Dmel\CG5162 – FI01450p in Drosophila melanogaster

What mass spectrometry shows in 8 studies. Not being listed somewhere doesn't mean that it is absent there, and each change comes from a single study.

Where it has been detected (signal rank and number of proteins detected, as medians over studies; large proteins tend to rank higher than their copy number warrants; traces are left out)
• whole body [no. 450 of 4300 (2 studies, 320 to 580)]
• male accessory gland [no. 380 of 1500 (1 study)]
• female reproductive tract [no. 650 of 1700 (1 study)]
• head [no. 1900 of 5100 (2 studies, 1800 to 2100)]
• testis [no. 2500 of 5700 (1 study)]
• larva [no. 2500 of 5100 (2 studies, 1900 to 3200)]
• prepupa [no. 3100 of 6900 (1 study)]

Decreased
• mating with iab-6cocu males vs mating with wild-type males [reproductive tract of adult mated female Drosophila melanogaster with ovaries removed]: 1.8× (n=5)
• P. entomophila infection (6 h) vs uninfected [dissected guts of adult male Drosophila melanogaster]: 1.8× (n=5)